CTHT_0004980 (LIM-domain binding protein-domain-containing protein) in Chaetomium thermophilum

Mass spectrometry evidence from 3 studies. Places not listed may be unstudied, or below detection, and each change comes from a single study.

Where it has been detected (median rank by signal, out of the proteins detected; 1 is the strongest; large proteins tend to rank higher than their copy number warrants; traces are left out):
* cultured cells	rank 1800 of 5000 (1 study)
* mycelium	rank 1700 of 3700 (1 study)

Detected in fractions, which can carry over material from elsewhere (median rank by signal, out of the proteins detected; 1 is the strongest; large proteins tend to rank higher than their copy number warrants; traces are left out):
* cultured cells, high-molecular-weight SEC fractions	rank 610 of 3000 (1 study)